Title: GK Glycerol kinase in Homo sapiens [P32189] (entries 1 to 194 of 388)

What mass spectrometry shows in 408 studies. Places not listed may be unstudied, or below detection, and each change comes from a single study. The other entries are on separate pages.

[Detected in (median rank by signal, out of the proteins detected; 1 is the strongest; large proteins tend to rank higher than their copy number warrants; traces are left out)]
K029A cells [no. 280 of 6600 (1 study)]
sperm [no. 300 of 4500 (6 studies, 120 to 1300)]
Huh7 cells (Homo sapiens with MERS coronavirus) [no. 600 of 6900 (1 study)]
cholangiocytes [no. 700 of 7500 (1 study)]
nasal mucosa [no. 550 of 4000 (1 study)]
CD4+ CAR-T cells [no. 690 of 5100 (1 study)]
kidney cortex [no. 770 of 6200 (1 study)]
HEK293 Flp-In cells [no. 900 of 8400 (1 study)]
tubulointerstitium [no. 370 of 1300 (1 study)]
kidney [no. 600 of 3200 (4 studies, 370 to 720)]
Huh7 cells (Homo sapiens with SARS coronavirus) [no. 870 of 6500 (1 study)]
T-REx-293 cells [no. 1100 of 8900 (1 study)]
Flp-In T-REx 293 cells [no. 1100 of 8300 (1 study)]
myocardium [no. 690 of 2800 (1 study)]
kidney tubules [no. 920 of 5000 (1 study)]
fibroblasts (Homo sapiens with Human betaherpesvirus 5) [no. 1100 of 6900 (1 study)]
THP-1 macrophages (Homo sapiens with Vaccinia virus) [no. 1200 of 7200 (1 study)]
HepG2 cells [no. 1100 of 6700 (15 studies, middle half 630 to 1300)]
NCI-H660 cells [no. 1400 of 9500 (1 study)]
bronchoalveolar lavage fluid [no. 740 of 2800 (2 studies, 490 to 1000)]
prefrontal cortex [no. 1300 of 8500 (1 study)]
urothelial tumor cells [no. 900 of 3700 (1 study)]
Hep3B2.1-7 cells [no. 1200 of 6600 (1 study)]
platelets [no. 900 of 3500 (4 studies, 810 to 1500)]
occipital artery [no. 990 of 4200 (1 study)]
myospheres [no. 780 of 2500 (1 study)]
OV231 cells [no. 1300 of 7200 (1 study)]
Huh7 cells (Homo sapiens with Severe acute respiratory syndrome coronavirus 2) [no. 1400 of 7600 (1 study)]
pleura [no. 1200 of 5500 (1 study)]
KCNR cells [no. 1500 of 8700 (1 study)]
VL-17A cells [no. 1300 of 6100 (1 study)]
monocyte-derived macrophages [no. 1300 of 5800 (5 studies, 870 to 3300)]
Huh7 cells [no. 1500 of 7600 (7 studies, 660 to 6000)]
temporal artery [no. 1100 of 4200 (1 study)]
mature monocyte-derived dendritic cells [no. 1100 of 3800 (1 study)]
CD4+ T cells [no. 1600 of 7700 (2 studies, 1100 to 2100)]
blood platelets [no. 940 of 2600 (4 studies, 780 to 1100)]
primary hepatocytes [no. 1400 of 5400 (2 studies, 1300 to 1400)]
interventricular septum [no. 1400 of 5400 (1 study)]
mature monocyte-derived dendritic cells (Homo sapiens with human herpesvirus 1) [no. 1200 of 3800 (1 study)]
CA1 region of hippocampus [no. 1400 of 5300 (1 study)]
liver [no. 1300 of 4700 (14 studies, middle half 1100 to 1500)]
urothelial tumoroids [no. 1200 of 3800 (1 study)]
intestinal organoid monolayers (Homo sapiens with microbial community) [no. 1600 of 6300 (1 study)]
semen [no. 840 of 1800 (1 study)]
left ventricle [no. 1600 of 6100 (2 studies, 1300 to 1900)]
monocyte-derived mature dendritic cells [no. 1300 of 3900 (1 study)]
monocyte-derived mature dendritic cells (Homo sapiens with Human alphaherpesvirus 1) [no. 1300 of 3900 (1 study)]
U1 cells (Homo sapiens with Human immunodeficiency virus 1) [no. 1700 of 6400 (1 study)]
perirhinal cortex [no. 1500 of 4900 (1 study)]
SEM cells [no. 1900 of 8100 (1 study)]
entorhinal cortex [no. 1500 of 4800 (1 study)]
patient-derived tumoroids [no. 1700 of 6600 (1 study)]
mature monocyte-derived dendritic cells (Homo sapiens with human herpesvirus 2) [no. 1300 of 3800 (1 study)]
MEG-01 cells [no. 1900 of 7300 (2 studies, 1300 to 2400)]
SK-MEL-2 cells [no. 1800 of 6600 (1 study)]
iPSC-derived macrophages [no. 1600 of 5300 (3 studies, 1500 to 1900)]
monocyte-derived mature dendritic cells (Homo sapiens with Human alphaherpesvirus 2) [no. 1400 of 3900 (1 study)]
white matter [no. 1900 of 6900 (1 study)]
SNU-423 cells [no. 1800 of 6600 (1 study)]
cerebral cortex [no. 1800 of 6100 (2 studies, 1700 to 1800)]
temporal cortex [no. 1600 of 4800 (2 studies, 1300 to 1900)]
melanoma [no. 2000 of 7300 (1 study)]
hippocampus [no. 1700 of 5300 (1 study)]
1321N1 cells [no. 2500 of 11000 (1 study)]
tear fluid [no. 1300 of 3100 (3 studies, 1300 to 2000)]
pancreatic neuroendocrine neoplasm [no. 2000 of 7000 (1 study)]
cerebral organoids [no. 2000 of 6800 (3 studies, 1800 to 5100)]
MAST109 cells [no. 2300 of 8700 (1 study)]
293T cells (Homo sapiens with Severe acute respiratory syndrome coronavirus 2) [no. 2100 of 7600 (1 study)]
293T cells [no. 2100 of 7600 (1 study)]
substantia nigra [no. 1800 of 5000 (2 studies, 1700 to 1800)]
MV4-11 cells [no. 2100 of 6700 (3 studies, 1600 to 3400)]
CD8+ T cells [no. 1400 of 2900 (1 study)]
heart [no. 1700 of 4300 (2 studies, 1500 to 1800)]
brain [no. 2000 of 6300 (1 study)]
mesangial cells [no. 2100 of 6800 (1 study)]
MRC-5 cells (Homo sapiens with Simian adenovirus Y25 with Severe acute respiratory syndrome coronavirus 2) [no. 2000 of 5900 (1 study)]
mesenchymal stem cells [no. 2100 of 6300 (1 study)]
right atrium [no. 1900 of 5300 (1 study)]
left atrium [no. 1900 of 5300 (1 study)]
U937 cells [no. 2100 of 6400 (3 studies, 1800 to 2300)]
SK-MEL-28 cells [no. 2800 of 11000 (1 study)]
choroid plexus organoids [no. 2100 of 6300 (1 study)]
testis [no. 2000 of 5700 (1 study)]
KBM-7 cells [no. 2300 of 7500 (1 study)]
LS180 cells [no. 2800 of 11000 (1 study)]
iPSC-derived neural cells [no. 2500 of 8300 (1 study)]
tumor pericytes [no. 2100 of 5600 (1 study)]
Mast97 cells [no. 2600 of 8700 (1 study)]
CD8+ CAR-T cells [no. 2200 of 6400 (1 study)]
craniopharyngioma [no. 1700 of 3600 (1 study)]
glioma stem cells [no. 2300 of 7000 (3 studies, 2100 to 2800)]
Ramos cells [no. 2300 of 6800 (1 study)]
iPSC-derived microglia [no. 2300 of 6500 (3 studies, 760 to 3900)]
KM12 cells [no. 2300 of 6700 (1 study)]
THP-1 macrophages [no. 2100 of 5200 (6 studies, 1100 to 2300)]
PEO1 cells [no. 2300 of 6300 (1 study)]
HEK293 cells [no. 2500 of 7700 (13 studies, middle half 1500 to 3400)]
carotid atherosclerotic plaque [no. 1900 of 4400 (1 study)]
OV81.2 cells [no. 2500 of 7200 (1 study)]
SW1463 cells [no. 2700 of 8600 (1 study)]
urine [no. 1400 of 2200 (3 studies, 1300 to 1500)]
PSN1 cells [no. 2800 of 8900 (1 study)]
frontal cortex [no. 1900 of 4100 (3 studies, 1800 to 4600)]
premotor cortex [no. 1900 of 3700 (1 study)]
DKFZ-BT66 cells [no. 2300 of 5700 (1 study)]
HFFF-TERT fibroblasts (Homo sapiens with human cytomegalovirus) [no. 2300 of 5800 (1 study)]
midbrain organoids [no. 2400 of 6300 (1 study)]
MRC-5 cells [no. 2400 of 5900 (1 study)]
AML cells [no. 2400 of 5700 (3 studies, 1500 to 4400)]
pancreas [no. 2500 of 6300 (2 studies, 1600 to 3400)]
Huh7 xenograft tumor (Homo sapiens with Mus musculus) [no. 2100 of 4400 (1 study)]
LS174T cells [no. 2500 of 6000 (1 study)]
pancreatic islets [no. 2500 of 5800 (2 studies, 1900 to 3000)]
colorectal tumor [no. 2900 of 8000 (2 studies, 2000 to 3800)]
gingival fibroblasts (Homo sapiens with Human alphaherpesvirus 1) [no. 2300 of 5200 (1 study)]
urothelial cells (Homo sapiens with BK polyomavirus) [no. 2800 of 7500 (1 study)]
urothelial cells [no. 2800 of 7500 (1 study)]
3D bone model [no. 1900 of 3300 (1 study)]
THP-1 cells [no. 2500 of 5900 (5 studies, 1700 to 3400)]
pancreatic duct-like organoids [no. 2000 of 3900 (1 study)]
BE(2)-C cells [no. 2900 of 7400 (1 study)]
HT-1080 cells [no. 3100 of 8500 (2 studies, 2500 to 3700)]
brainstem [no. 2100 of 4000 (1 study)]
mobilized peripheral blood CD34+ cells [no. 3100 of 8300 (1 study)]
Merkel cell carcinoma xenograft tumor (Homo sapiens with Mus musculus) [no. 3500 of 11000 (1 study)]
SH-SY5Y cells [no. 3300 of 9400 (5 studies, 2100 to 4100)]
leukemic stem/progenitor cells [no. 3000 of 7800 (1 study)]
telencephalic organoids [no. 2700 of 5900 (1 study)]
left ventricle myocardium [no. 1900 of 2800 (1 study)]
stratum corneum [no. 2100 of 3500 (1 study)]
T cells [no. 2400 of 4800 (4 studies, 1800 to 2800)]
LNCaP cells [no. 2900 of 6600 (3 studies, 2200 to 3800)]
placenta barrier model [no. 3000 of 7000 (1 study)]
OCI-AML3 cells [no. 2300 of 4300 (1 study)]
pancreatic cancer cells [no. 2700 of 5900 (2 studies, 1800 to 3600)]
motor cortex [no. 2000 of 3000 (1 study)]
HFFF-TERT fibroblasts (Homo sapiens with Human betaherpesvirus 5) [no. 3000 of 7000 (2 studies, 2900 to 3100)]
neurons [no. 2700 of 5800 (1 study)]
olfactory mucosa [no. 2100 of 3300 (1 study)]
OMM2.3 cells [no. 2100 of 3300 (1 study)]
cortical organoids [no. 2500 of 4800 (3 studies, 1400 to 2600)]
K562 cells [no. 3100 of 7300 (7 studies, 2300 to 4100)]
HEK293T cells [no. 3100 of 7300 (16 studies, middle half 1700 to 3700)]
fibroblasts [no. 3200 of 7300 (3 studies, 1000 to 3400)]
prostate cancer organoids [no. 3100 of 7100 (1 study)]
double-positive cells [no. 2800 of 5800 (1 study)]
Tig120 fibroblasts [no. 2200 of 3500 (1 study)]
BT-474 cells [no. 3300 of 7700 (2 studies, 2300 to 4300)]
parietal cortex [no. 2300 of 3700 (1 study)]
colorectal adenoma [no. 3000 of 6300 (2 studies, 2600 to 3400)]
HAP1 cells [no. 3200 of 7200 (5 studies, 2900 to 3800)]
honeycomb cyst airway [no. 2300 of 3500 (1 study)]
fibroblasts (Homo sapiens with Murine respirovirus) [no. 3300 of 7300 (1 study)]
fibroblasts (Homo sapiens with human cytomegalovirus) [no. 3100 of 6600 (1 study)]
blood neutrophils [no. 2600 of 4800 (2 studies, 2500 to 2800)]
hippocampal graft (Homo sapiens with Mus musculus) [no. 3400 of 7600 (1 study)]
skin tumor [no. 3100 of 6500 (1 study)]
MDA-MB-468 cells [no. 3500 of 8200 (2 studies, 2400 to 4600)]
skeletal muscle myotubes [no. 2200 of 3300 (1 study)]
D283 Med cells [no. 3800 of 9600 (1 study)]
occipital cortex [no. 2400 of 3800 (1 study)]
induced neurons [no. 3400 of 7600 (3 studies, 2600 to 5000)]
tumor-associated macrophages [no. 2700 of 4700 (2 studies, 930 to 4400)]
SK-BR-3 cells [no. 3000 of 5600 (1 study)]
Calu-3 cells (Homo sapiens with Severe acute respiratory syndrome coronavirus 2) [no. 3500 of 7500 (2 studies, 3400 to 3500)]
GSC456 glioblastoma stem cells [no. 3300 of 7000 (1 study)]
LP-1 cells [no. 3600 of 8100 (1 study)]
DLD-1 cells [no. 3900 of 9300 (2 studies, 3400 to 4400)]
acute myeloid leukemia cells [no. 2600 of 4300 (1 study)]
NALM-6 cells [no. 3600 of 8100 (1 study)]
olfactory bulb [no. 2300 of 3300 (1 study)]
BT-549 cells [no. 3400 of 7000 (1 study)]
temporal lobe [no. 2500 of 3800 (1 study)]
SW620 cells [no. 3500 of 7200 (2 studies, 3400 to 3500)]
Flp-In 293 cells [no. 3600 of 7700 (1 study)]
breast tumor [no. 3400 of 6700 (1 study)]
bone marrow mesenchymal stem cells [no. 3100 of 5500 (2 studies, 2300 to 3800)]
renal proximal tubular epithelial cells (Homo sapiens with BK polyomavirus) [no. 3600 of 7500 (1 study)]
RKO cells [no. 3500 of 7300 (1 study)]
rectal cancer [no. 2600 of 4000 (1 study)]
NB1 cells [no. 3800 of 8300 (2 studies, 3300 to 4300)]
PC-3 cells [no. 3500 of 6900 (3 studies, 2500 to 4400)]
coronary artery smooth muscle cells [no. 2700 of 4000 (1 study)]
renal proximal tubular epithelial cells [no. 3600 of 7500 (1 study)]
brain organoids (Homo sapiens with Oropouche virus) [no. 3100 of 5200 (1 study)]
skin [no. 2900 of 4700 (3 studies, 2100 to 3100)]
MIA PaCa-2 cells [no. 3400 of 6400 (4 studies, 3300 to 3800)]
cancer cell lines [no. 3700 of 7300 (1 study)]
Ishikawa cells [no. 3600 of 6800 (1 study)]
OPM-2 cells [no. 3900 of 8100 (1 study)]
iPSC-derived neurons [no. 3800 of 7500 (2 studies, 3100 to 4500)]
bile duct [no. 3000 of 4600 (1 study)]